Chlorocebus sabaeus WDR4 (tRNA (guanine-N(7)-)-methyltransferase non-catalytic subunit WDR4)

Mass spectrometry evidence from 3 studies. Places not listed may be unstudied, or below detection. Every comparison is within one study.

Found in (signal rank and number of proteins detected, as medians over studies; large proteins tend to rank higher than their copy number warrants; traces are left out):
• Vero E6 cells (Chlorocebus sabaeus with Severe acute respiratory syndrome coronavirus 2)	no. 2700 of 5200 (2 studies, 2200 to 3200)
• Vero E6 cells	no. 2700 of 5100 (2 studies, 2100 to 3400)
• COS-7 cells	no. 4000 of 7900 (1 study)